Title: TCEAL3 Transcription elongation factor A protein-like 3, Homo sapiens (entries 1 to 165 of 331)

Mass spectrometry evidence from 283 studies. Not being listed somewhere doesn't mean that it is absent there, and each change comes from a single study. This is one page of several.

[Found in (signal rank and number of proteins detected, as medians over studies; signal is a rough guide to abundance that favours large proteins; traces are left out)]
* articular chondrocytes  #360 of 7200 (1 study)
* HFFF2 cells  #790 of 6700 (1 study)
* mammary xenograft tumor (Homo sapiens with Mus musculus)  #880 of 8100 (1 study)
* aortic smooth muscle cells  #760 of 5300 (1 study)
* mobilized peripheral blood CD34+ cells  #1000 of 8300 (1 study)
* iPSC-derived neural stem cells (Homo sapiens with Zika virus)  #460 of 1500 (1 study)
* synovial fibroblasts  #600 of 2200 (1 study)
* fibroblasts (Homo sapiens with Murine respirovirus)  #1200 of 7300 (1 study)
* leukemic stem/progenitor cells  #1200 of 7800 (1 study)
* Merkel cell carcinoma xenograft tumor (Homo sapiens with Mus musculus)  #1500 of 11000 (1 study)
* bone marrow plasma cells  #960 of 3900 (1 study)
* bronchoalveolar lavage fluid  #700 of 2000 (1 study)
* NCI-H1975 cells  #1500 of 7900 (1 study)
* KCNR cells  #1500 of 8700 (1 study)
* dorsolateral prefrontal cortex  #890 of 2800 (1 study)
* kidney tubules  #1200 of 5000 (1 study)
* LX-2 cells  #1500 of 7300 (2 studies, 720 to 2200)
* neural retina  #520 of 810 (1 study)
* MAST109 cells  #1700 of 8700 (1 study)
* LN-229 cells  #600 of 1100 (1 study)
* MCF7-TR cells  #660 of 1300 (1 study)
* pancreatic β-like cell spheroids  #910 of 2400 (1 study)
* prostate cancer organoids  #1600 of 7100 (1 study)
* AC16 cells  #1500 of 6500 (2 studies, 1300 to 1800)
* HFFF-TERT fibroblasts  #1600 of 6900 (2 studies, 1100 to 2100)
* pancreatic islets  #1300 of 4100 (2 studies, 560 to 2000)
* fibroblasts  #1700 of 7300 (3 studies, 1200 to 4500)
* HFFF-TERT fibroblasts (Homo sapiens with human cytomegalovirus)  #1700 of 7300 (1 study)
* coronary artery endothelial cells  #1100 of 3100 (1 study)
* brain  #1400 of 4900 (4 studies, 630 to 1800)
* SH-SY5Y cells  #2000 of 9400 (5 studies, 1700 to 4600)
* uterine fluid  #1000 of 2400 (1 study)
* testis  #1600 of 5700 (1 study)
* Mast97 cells  #2000 of 8700 (1 study)
* HFFF-TERT fibroblasts (Homo sapiens with Vaccinia virus)  #1800 of 6900 (2 studies, 1200 to 2400)
* dermal fibroblasts  #1700 of 5800 (3 studies, 1100 to 1700)
* pancreatic cancer cells  #1800 of 6300 (1 study)
* right atrium  #1600 of 5200 (1 study)
* fibroblasts (Homo sapiens with Human betaherpesvirus 5)  #1900 of 6900 (1 study)
* cerebellum  #1400 of 3800 (3 studies, 1100 to 2200)
* glioma stem cells  #2100 of 8500 (2 studies, 1900 to 2400)
* breast tumor  #1800 of 5800 (2 studies)
* cerebral cortex  #1800 of 5500 (4 studies, 1000 to 3100)
* HFFF2 cells (Homo sapiens with Human betaherpesvirus 5)  #2000 of 6800 (1 study)
* cartilage chondrocytes  #1300 of 3100 (1 study)
* esophagus  #1800 of 6000 (1 study)
* mesenchymal stem cells  #2100 of 7500 (1 study)
* cultured breast cell line  #2100 of 6900 (1 study)
* motor cortex  #1400 of 3000 (1 study)
* HT-1080 cells  #2300 of 8900 (1 study)
* kidney organoids  #1500 of 3500 (1 study)
* iPSC-derived astrocytes (Homo sapiens with JC polyomavirus)  #2200 of 7600 (1 study)
* SGBS preadipocytes  #1300 of 2600 (1 study)
* left ventricle  #2000 of 6200 (3 studies, 1300 to 2800)
* cerebral organoids  #2100 of 6500 (2 studies, 1100 to 3100)
* internal thoracic artery endothelial cells  #1400 of 3000 (1 study)
* frontal cortex  #1900 of 5300 (2 studies, 1800 to 2000)
* spleen  #1500 of 3200 (1 study)
* neural progenitor cells  #2000 of 5700 (3 studies, 820 to 4900)
* hTERT RPE-1 cells  #2300 of 7800 (2 studies)
* occipital cortex  #1600 of 3800 (1 study)
* pancreatic neuroendocrine neoplasm  #2200 of 7000 (1 study)
* lung microvascular endothelial cells  #1800 of 4600 (1 study)
* endometrium  #1700 of 4000 (1 study)
* T24 cells  #2100 of 6100 (2 studies, 1100 to 3100)
* MFM223 and MDA-MB-231 cells  #2300 of 6900 (1 study)
* cortical organoids  #2000 of 5400 (2 studies, 1100 to 3000)
* iPSC-derived midbrain dopaminergic neurons  #2300 of 6800 (2 studies, 1700 to 2800)
* prostate  #1900 of 4700 (2 studies, 950 to 2800)
* lymph node  #1200 of 2000 (1 study)
* NCI-H2030 cells  #2100 of 5600 (2 studies, 920 to 3300)
* iris  #1500 of 2800 (1 study)
* skin  #1800 of 4100 (2 studies, 660 to 3000)
* DKFZ-BT66 cells  #2100 of 5700 (1 study)
* iPSC-derived macrophages  #1700 of 3700 (1 study)
* BJ-5ta cells  #2300 of 6400 (1 study)
* brainstem organoids  #1600 of 3000 (1 study)
* MCF7 and T47D cells  #2500 of 7400 (1 study)
* differentiated neural progenitor cells  #2300 of 5900 (1 study)
* 1BR3-hTERT cells  #2500 of 7400 (1 study)
* ABC-1 cells  #1700 of 3300 (1 study)
* neutrophils  #1700 of 3000 (3 studies, 1400 to 2000)
* entorhinal cortex  #2100 of 4800 (1 study)
* pericytes (Homo sapiens with Human immunodeficiency virus 1 with Severe acute respiratory syndrome coronavirus 2)  #2500 of 6500 (1 study)
* SK-MEL-147 cells  #2700 of 8000 (1 study)
* infrarenal aorta  #1500 of 2300 (1 study)
* pericytes (Homo sapiens with Severe acute respiratory syndrome coronavirus 2)  #2500 of 6500 (1 study)
* MCF7 cells  #2600 of 7000 (8 studies, middle half 1600 to 3500)
* ovarian tumor  #3000 of 8900 (1 study)
* stem cell-derived islets  #2200 of 4700 (1 study)
* kidney tubular epithelial cells  #3000 of 9200 (1 study)
* coronary artery smooth muscle cells  #1900 of 3600 (2 studies)
* LGG275 astrocytoma cells  #2300 of 5300 (1 study)
* brain organoids (Homo sapiens with Oropouche virus)  #2300 of 5200 (1 study)
* CD34+ hematopoietic stem/progenitor cells  #2700 of 7000 (1 study)
* pancreatic cancer cell lines  #1900 of 3500 (1 study)
* telencephalic organoids  #2500 of 5900 (1 study)
* neurons  #2500 of 5800 (1 study)
* BLM cells  #2900 of 7700 (1 study)
* mesangial cells  #2700 of 6800 (1 study)
* LNCaP cells  #1900 of 3400 (3 studies, 1500 to 3400)
* MRC-5 cells  #2500 of 5900 (1 study)
* renal proximal tubular epithelial cells  #2900 of 7500 (1 study)
* medulloblastoma  #2800 of 7200 (1 study)
* renal proximal tubular epithelial cells (Homo sapiens with BK polyomavirus)  #2900 of 7500 (1 study)
* ARPE-19 cells  #3000 of 8300 (1 study)
* colon  #2300 of 4800 (1 study)
* HFFF-TERT fibroblasts (Homo sapiens with Human betaherpesvirus 5)  #2800 of 7000 (2 studies, 2200 to 3400)
* dental pulp stem cells  #2200 of 4400 (1 study)
* temporal lobe  #2100 of 3800 (1 study)
* PANC-1 cells  #3000 of 7800 (3 studies, 2600 to 3400)
* pericytes  #2800 of 6500 (1 study)
* fibroblasts (Homo sapiens with human cytomegalovirus)  #2800 of 6600 (1 study)
* MRC-5 cells (Homo sapiens with Simian adenovirus Y25 with Severe acute respiratory syndrome coronavirus 2)  #2700 of 5900 (1 study)
* high-grade glioma  #2100 of 3500 (2 studies, 1600 to 2500)
* SK-MEL-28 cells  #3600 of 11000 (1 study)
* LPS141 cells  #2900 of 6600 (1 study)
* prefrontal cortex  #2500 of 5100 (2 studies, 500 to 4500)
* osteoblasts  #3000 of 7100 (1 study)
* peripheral blood mononuclear cells  #2800 of 5900 (2 studies, 2100 to 3500)
* BT-549 cells  #3100 of 7200 (2 studies, 2500 to 3700)
* microglia  #3100 of 7200 (1 study)
* urothelial cells (Homo sapiens with BK polyomavirus)  #3200 of 7500 (1 study)
* KBM-7 cells  #3200 of 7500 (1 study)
* MDA-MB-231 cells  #2800 of 5800 (12 studies, middle half 2100 to 3400)
* mammary epithelial and breast cancer cell lines  #2400 of 4300 (1 study)
* CA1 region of hippocampus  #2700 of 5300 (1 study)
* parietal cortex  #2300 of 3700 (1 study)
* perirhinal cortex  #2700 of 4900 (1 study)
* iPSC-derived astrocytes  #3200 of 6900 (2 studies)
* T47D cells  #3100 of 6400 (2 studies, 2900 to 3200)
* urothelial cells  #3400 of 7500 (1 study)
* A431 cells  #3400 of 7900 (1 study)
* HaCaT cells  #3500 of 8100 (2 studies, 2800 to 4300)
* astrocytes (Homo sapiens with Severe acute respiratory syndrome coronavirus 2)  #2900 of 5600 (1 study)
* SK-MEL-2 cells  #3200 of 6600 (1 study)
* urinary bladder  #2700 of 4600 (1 study)
* choroid plexus organoids  #3100 of 6300 (1 study)
* hippocampus  #2700 of 4700 (2 studies, 2700 to 2800)
* double-positive cells  #3000 of 5800 (1 study)
* COR-L24 cells  #3700 of 8500 (1 study)
* CD4+CCR6+ T cells  #2800 of 5000 (1 study)
* hCMEC/D3 cells  #3000 of 5500 (2 studies, 1300 to 4700)
* endothelial colony forming cells  #3700 of 8300 (1 study)
* olfactory bulb  #2300 of 3300 (1 study)
* pancreatic stroma  #3000 of 5300 (1 study)
* head and neck squamous cell carcinoma tumor  #3900 of 9200 (1 study)
* LM2 cells  #3500 of 7400 (1 study)
* substantia nigra  #3000 of 5200 (1 study)
* A549 cells  #4000 of 9300 (3 studies, 3900 to 4600)
* breast  #3400 of 6600 (2 studies, 3000 to 3700)
* MDA-MB-468 cells  #4300 of 11000 (1 study)
* HMC3 cells  #3800 of 8100 (2 studies, 3000 to 4500)
* low-grade serous ovarian carcinoma cell lines  #3100 of 5500 (1 study)
* kidney cortex  #3300 of 6200 (1 study)
* bone marrow mesenchymal stem cells  #3600 of 7100 (1 study)
* MCF10A cells  #3400 of 6000 (2 studies, 1300 to 5500)
* luminal progenitor cells  #3300 of 5800 (1 study)
* astrocytes  #3300 of 5600 (1 study)
* MIA PaCa-2 cells  #3100 of 4900 (1 study)
* lung  #4100 of 8800 (3 studies, 480 to 4900)
* white matter  #3700 of 6900 (1 study)
* astrocytes (Homo sapiens with Human immunodeficiency virus 1 with Severe acute respiratory syndrome coronavirus 2)  #3400 of 5600 (1 study)
* osteosarcoma cells  #3800 of 7100 (1 study)
* kidney endothelial cells  #4200 of 8500 (1 study)